# daf-41 – Co-chaperone protein daf-41 in Caenorhabditis elegans

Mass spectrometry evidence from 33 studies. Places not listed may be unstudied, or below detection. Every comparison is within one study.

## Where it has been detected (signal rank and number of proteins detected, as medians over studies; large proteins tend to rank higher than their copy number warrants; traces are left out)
- whole body [rank 270 of 4900 (10 studies, middle half 230 to 400)]
- whole organism [rank 290 of 4100 (6 studies, 150 to 890)]
- embryo [rank 300 of 1900 (1 study)]
- gonad [rank 360 of 2500 (1 study)]
- L4 larva [rank 500 of 3800 (2 studies, 340 to 650)]
- whole animal [rank 610 of 4700 (4 studies, 420 to 1200)]
- young adult [rank 770 of 4900 (3 studies, 480 to 1500)]
- adult worm [rank 500 of 2100 (1 study)]
- intestine [rank 550 of 2100 (1 study)]
- dauer larva [rank 740 of 3100 (1 study)]
- larva [rank 790 of 3300 (1 study)]
- gravid adult [rank 830 of 3400 (1 study)]
- whole worm [rank 560 of 1400 (1 study)]
- germline [rank 440 of 720 (1 study)]

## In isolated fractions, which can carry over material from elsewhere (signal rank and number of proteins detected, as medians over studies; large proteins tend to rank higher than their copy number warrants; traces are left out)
- whole-animal lysate, soluble fraction [rank 530 of 4000 (1 study)]
- whole animal, insoluble fraction [rank 850 of 3900 (1 study)]
- L4 larva, mitochondria [rank 1100 of 5900 (1 study)]

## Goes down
- day 6 vs day 0, wild type — insoluble protein aggregates from Caenorhabditis elegans — 1.9x (n=3)
- added Sip1 vs no added chaperone — insoluble fraction of lysate from non-synchronized hsp-17 deletion Caenorhabditis elegans heated at 37 °C — 4.4x (n=4)
- day 15 vs day 1 of adulthood, wild type — whole adult C. elegans worms — 2x (n=4)
- metformin (100 mM) vs untreated, in wild-type worms — whole wild-type Caenorhabditis elegans worms grown on E. coli — 1.8x (n=3)

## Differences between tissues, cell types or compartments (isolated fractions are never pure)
- gonad vs intestine, tissue pooled from five worms — Caenorhabditis elegans — 1.8x higher (n=4)